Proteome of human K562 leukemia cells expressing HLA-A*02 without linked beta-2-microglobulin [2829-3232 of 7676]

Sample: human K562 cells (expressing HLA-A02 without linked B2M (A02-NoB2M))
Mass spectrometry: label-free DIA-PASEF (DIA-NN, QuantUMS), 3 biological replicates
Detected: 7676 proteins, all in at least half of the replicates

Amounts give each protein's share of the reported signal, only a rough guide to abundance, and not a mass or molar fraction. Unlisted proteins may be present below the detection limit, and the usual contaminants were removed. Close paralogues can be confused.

2829. NDC80  59 ppm
2830. DPH5  59 ppm
2831. GINS2  59 ppm
2832. GTPBP10  59 ppm
2833. POLR2D  59 ppm
2834. ITPKA  59 ppm
2835. RABEP1  59 ppm
2836. RAB3GAP2  59 ppm
2837. PML  59 ppm
2838. MSMO1  59 ppm
2839. CLASP2  59 ppm
2840. ERAL1  59 ppm
2841. TOR4A  59 ppm
2842. MAP1LC3B2/MAP1LC3B  59 ppm
2843. RPAP1  59 ppm
2844. NDUFB8  59 ppm
2845. MRPS30  58 ppm
2846. IGBP1  58 ppm
2847. ITGA5  58 ppm
2848. HIKESHI  58 ppm
2849. LIN7C  58 ppm
2850. PKP3  58 ppm
2851. TJP2  58 ppm
2852. CRTAP  58 ppm
2853. YTHDF3  58 ppm
2854. GNG5/GNG5B  58 ppm
2855. KYAT3  58 ppm
2856. NGDN  58 ppm
2857. CUL5  58 ppm
2858. THOC7  58 ppm
2859. NIT2  58 ppm
2860. TRIM33  58 ppm
2861. FAM3C  58 ppm
2862. THEM6  58 ppm
2863. WDHD1  58 ppm
2864. CCDC137  58 ppm
2865. ZFYVE19  58 ppm
2866. GYG1  58 ppm
2867. RAB3GAP1  58 ppm
2868. PNPO  58 ppm
2869. PDXDC1  58 ppm
2870. QNG1  58 ppm
2871. DPH2  58 ppm
2872. BCS1L  58 ppm
2873. PELO  58 ppm
2874. BUB1B  58 ppm
2875. PUM1  58 ppm
2876. MICAL3  58 ppm
2877. RFC1  58 ppm
2878. CTNNA1  58 ppm
2879. ARHGAP18  58 ppm
2880. EGLN1  58 ppm
2881. MRPL9  58 ppm
2882. PAPOLA  58 ppm
2883. SLC27A4  58 ppm
2884. PITPNA  58 ppm
2885. DDX52  58 ppm
2886. PCYOX1  57 ppm
2887. GSTM2  57 ppm
2888. BST2  57 ppm
2889. CBL  57 ppm
2890. RPP30  57 ppm
2891. MTMR14  57 ppm
2892. PPP6R1  57 ppm
2893. TGFBR1  57 ppm
2894. CD46  57 ppm
2895. TMEM165  57 ppm
2896. YDJC  57 ppm
2897. NBN  57 ppm
2898. SIRT3  57 ppm
2899. DCTN3  57 ppm
2900. QRICH1  57 ppm
2901. PRKCA  57 ppm
2902. RTF1  57 ppm
2903. CIAO2A  57 ppm
2904. MCMBP  57 ppm
2905. ZBTB8OS  57 ppm
2906. CDK7  57 ppm
2907. RBM34  57 ppm
2908. NFYA  57 ppm
2909. ARPP19  57 ppm
2910. NISCH  57 ppm
2911. MPZL1  57 ppm
2912. RSF1  57 ppm
2913. ATG4B  57 ppm
2914. METAP2  57 ppm
2915. PTPN23  57 ppm
2916. ATL2  56 ppm
2917. OSBPL6  56 ppm
2918. NDUFA7  56 ppm
2919. AMPD2  56 ppm
2920. COX20  56 ppm
2921. PDLIM7  56 ppm
2922. GATA1  56 ppm
2923. THG1L  56 ppm
2924. QPCTL  56 ppm
2925. EDC3  56 ppm
2926. ORC4  56 ppm
2927. GLS  56 ppm
2928. LTN1  56 ppm
2929. ADAM10  56 ppm
2930. VPS33A  56 ppm
2931. GTF3C4  56 ppm
2932. SEL1L  56 ppm
2933. CD53  56 ppm
2934. HMCES  56 ppm
2935. VIPAS39  56 ppm
2936. OPLAH  56 ppm
2937. COA3  56 ppm
2938. LIMD1  56 ppm
2939. ENDOD1  56 ppm
2940. CCDC12  55 ppm
2941. CRYZL1  55 ppm
2942. TRAM1  55 ppm
2943. UBE2S  55 ppm
2944. HAUS5  55 ppm
2945. SIN3A  55 ppm
2946. ABHD16A  55 ppm
2947. EXOSC3  55 ppm
2948. FKBP2  55 ppm
2949. GLMN  55 ppm
2950. KTI12  55 ppm
2951. CPSF2  55 ppm
2952. DNAJC17  55 ppm
2953. MED30  55 ppm
2954. TRAPPC4  55 ppm
2955. L2HGDH  55 ppm
2956. DTD1  55 ppm
2957. FABP5  55 ppm
2958. ARRB1  55 ppm
2959. TMED1  55 ppm
2960. POLR3A  55 ppm
2961. TOLLIP  55 ppm
2962. SMIM1  55 ppm
2963. RABEPK  55 ppm
2964. TELO2  54 ppm
2965. NGLY1  54 ppm
2966. GOLGA7  54 ppm
2967. SPTLC2  54 ppm
2968. WDR6  54 ppm
2969. UTRN  54 ppm
2970. CDAN1  54 ppm
2971. MRPS6  54 ppm
2972. EXOSC5  54 ppm
2973. AKAP9  54 ppm
2974. BCR  54 ppm
2975. RHOT1  54 ppm
2976. ERCC6  54 ppm
2977. EHD2  54 ppm
2978. CC2D1A  54 ppm
2979. MRPL58  54 ppm
2980. ERMP1  54 ppm
2981. STRN3  54 ppm
2982. GRIPAP1  54 ppm
2983. SLC19A1  54 ppm
2984. CLN3  54 ppm
2985. NDUFA2  54 ppm
2986. NT5C2  54 ppm
2987. CTR9  54 ppm
2988. DCTN4  54 ppm
2989. TAPT1  54 ppm
2990. POM121C  54 ppm
2991. FLAD1  54 ppm
2992. CYRIA  54 ppm
2993. NELFE  54 ppm
2994. LNPK  54 ppm
2995. NUF2  54 ppm
2996. KLC4  54 ppm
2997. NKRF  54 ppm
2998. NUCB1  54 ppm
2999. PRUNE1  54 ppm
3000. PPIL3  54 ppm
3001. VPS50  54 ppm
3002. COQ8A  53 ppm
3003. AAMP  53 ppm
3004. SGF29  53 ppm
3005. P4HA1  53 ppm
3006. STK4  53 ppm
3007. COQ9  53 ppm
3008. SS18  53 ppm
3009. ARID2  53 ppm
3010. RHBDD2  53 ppm
3011. SFT2D1  53 ppm
3012. ELP5  53 ppm
3013. TMSB10  53 ppm
3014. PPP3CB  53 ppm
3015. SMARCAD1  53 ppm
3016. BCAT2  53 ppm
3017. KIFBP  53 ppm
3018. ZMYM3  53 ppm
3019. NRAS  53 ppm
3020. HAGH  53 ppm
3021. DHX38  53 ppm
3022. MAP3K4  53 ppm
3023. EEF1AKMT4  53 ppm
3024. PCYT1A  53 ppm
3025. CDC34  53 ppm
3026. HMGN4  53 ppm
3027. RBFOX2  53 ppm
3028. CNOT10  53 ppm
3029. MRPL47  53 ppm
3030. GTF2H4  53 ppm
3031. ATF7  53 ppm
3032. FNTB  53 ppm
3033. RAD9A  53 ppm
3034. CHEK1  52 ppm
3035. MRPL10  52 ppm
3036. CHD1  52 ppm
3037. HSF1  52 ppm
3038. STAMBP  52 ppm
3039. OTULIN  52 ppm
3040. POLD2  52 ppm
3041. SCAMP1  52 ppm
3042. URB1  52 ppm
3043. SERF2  52 ppm
3044. SGO1  52 ppm
3045. BABAM1  52 ppm
3046. MTIF2  52 ppm
3047. TM9SF4  52 ppm
3048. RB1  52 ppm
3049. ERVK3-1  52 ppm
3050. TATDN1  52 ppm
3051. ARIH1  52 ppm
3052. ARHGAP6  52 ppm
3053. CCDC9  52 ppm
3054. ILKAP  52 ppm
3055. RABL3  52 ppm
3056. TRMT1  52 ppm
3057. BRAT1  52 ppm
3058. NUP188  52 ppm
3059. DCAF13  52 ppm
3060. MAGEC2  52 ppm
3061. UQCC1  52 ppm
3062. EPHX1  52 ppm
3063. FTO  52 ppm
3064. DDX41  52 ppm
3065. SEC24A  52 ppm
3066. PNKP  52 ppm
3067. LIMS1  52 ppm
3068. CSNK1E  52 ppm
3069. DENND4C  52 ppm
3070. SCAF11  52 ppm
3071. CYP51A1  52 ppm
3072. UTP3  52 ppm
3073. TSSC4  51 ppm
3074. POLR1B  51 ppm
3075. AGFG1  51 ppm
3076. LNPEP  51 ppm
3077. UBE4A  51 ppm
3078. EFL1  51 ppm
3079. EPS15L1  51 ppm
3080. SNRNP27  51 ppm
3081. ESS2  51 ppm
3082. TCAF1  51 ppm
3083. METTL2B  51 ppm
3084. AAMDC  51 ppm
3085. CASP9  51 ppm
3086. PCID2  51 ppm
3087. CENPV  51 ppm
3088. DNAJB4  51 ppm
3089. PLXNB2  51 ppm
3090. SIRT1  51 ppm
3091. CRAT  51 ppm
3092. CIT  51 ppm
3093. POLR2G  51 ppm
3094. SRGAP2  51 ppm
3095. RNF114  51 ppm
3096. NT5DC1  51 ppm
3097. CDCA5  51 ppm
3098. NAT1  51 ppm
3099. MNAT1  51 ppm
3100. MAPK3  51 ppm
3101. CRK  51 ppm
3102. TBC1D13  51 ppm
3103. SLC43A1  51 ppm
3104. METAP1  51 ppm
3105. CFAP20  50 ppm
3106. FDX1  50 ppm
3107. OXNAD1  50 ppm
3108. VRK3  50 ppm
3109. FASTKD5  50 ppm
3110. MIEN1  50 ppm
3111. SPRYD4  50 ppm
3112. MRGBP  50 ppm
3113. POLR3G  50 ppm
3114. SEPTIN6  50 ppm
3115. CMTR1  50 ppm
3116. DDX19B  50 ppm
3117. LDB1  50 ppm
3118. ACTR6  50 ppm
3119. MCCC1  50 ppm
3120. CPT1A  50 ppm
3121. PPOX  50 ppm
3122. NEK9  50 ppm
3123. GATAD2B  50 ppm
3124. PRKAR1B  50 ppm
3125. CHEK2  50 ppm
3126. LSG1  50 ppm
3127. PPT2  50 ppm
3128. MIX23  50 ppm
3129. FCF1  50 ppm
3130. FNBP4  50 ppm
3131. TDP2  50 ppm
3132. RPTOR  50 ppm
3133. THEM4  50 ppm
3134. NRM  50 ppm
3135. SLC25A17  50 ppm
3136. AGPAT5  50 ppm
3137. PIK3R4  50 ppm
3138. AGO2  50 ppm
3139. MAD1L1  50 ppm
3140. IRGQ  50 ppm
3141. PCM1  50 ppm
3142. SLC7A1  50 ppm
3143. STAM  50 ppm
3144. BAIAP2L1  50 ppm
3145. ZNF787  50 ppm
3146. TOP3B  49 ppm
3147. HMG20A  49 ppm
3148. TIMM22  49 ppm
3149. SEC23IP  49 ppm
3150. DAXX  49 ppm
3151. PFKM  49 ppm
3152. TM9SF2  49 ppm
3153. NCAPG2  49 ppm
3154. FUCA1  49 ppm
3155. PPP6R3  49 ppm
3156. RPP38  49 ppm
3157. APOBEC3B  49 ppm
3158. TMEM30A  49 ppm
3159. TRAPPC5  49 ppm
3160. RASSF5  49 ppm
3161. WASH6P  49 ppm
3162. ZC3HC1  49 ppm
3163. HEMK2  49 ppm
3164. ACOT8  49 ppm
3165. DPH1  49 ppm
3166. EXOC1  49 ppm
3167. ERCC6L  49 ppm
3168. CNOT11  49 ppm
3169. KAT8  49 ppm
3170. EMC8  49 ppm
3171. NDUFA6  49 ppm
3172. TRAFD1  49 ppm
3173. CIZ1  49 ppm
3174. ABCD3  49 ppm
3175. LEMD2  49 ppm
3176. PMS2  49 ppm
3177. PANK4  49 ppm
3178. TNFAIP3  48 ppm
3179. PATL1  48 ppm
3180. UXT  48 ppm
3181. MCU  48 ppm
3182. USE1  48 ppm
3183. TIMM10B  48 ppm
3184. POLR2M  48 ppm
3185. TRUB2  48 ppm
3186. NFYB  48 ppm
3187. ELP6  48 ppm
3188. WDR26  48 ppm
3189. LRIF1  48 ppm
3190. CNP  48 ppm
3191. POP7  48 ppm
3192. PXK  48 ppm
3193. ZMYND8  48 ppm
3194. MICAL2  48 ppm
3195. PTK2  48 ppm
3196. PIK3R2  48 ppm
3197. FBXO7  48 ppm
3198. RBM5  48 ppm
3199. OGFR  48 ppm
3200. KEAP1  48 ppm
3201. YIPF5  48 ppm
3202. THADA  48 ppm
3203. ARID3B  48 ppm
3204. FAM114A2  48 ppm
3205. ACTR10  48 ppm
3206. IRF2BP1  48 ppm
3207. UBR7  48 ppm
3208. SMYD3  48 ppm
3209. SATB2  48 ppm
3210. NDRG3  48 ppm
3211. SCYL1  48 ppm
3212. ACOX1  48 ppm
3213. GNAQ  48 ppm
3214. VRK2  48 ppm
3215. NDUFB9  48 ppm
3216. ACSF3  47 ppm
3217. MRPL18  47 ppm
3218. DNM3  47 ppm
3219. MED20  47 ppm
3220. MECP2  47 ppm
3221. NEMF  47 ppm
3222. TFCP2  47 ppm
3223. ANAPC5  47 ppm
3224. PLA2G15  47 ppm
3225. ANAPC4  47 ppm
3226. MRPL30  47 ppm
3227. STARD10  47 ppm
3228. MED4  47 ppm
3229. TTI2  47 ppm
3230. ACTR1B  47 ppm
3231. RPS6KB2  47 ppm
3232. MAP3K7  47 ppm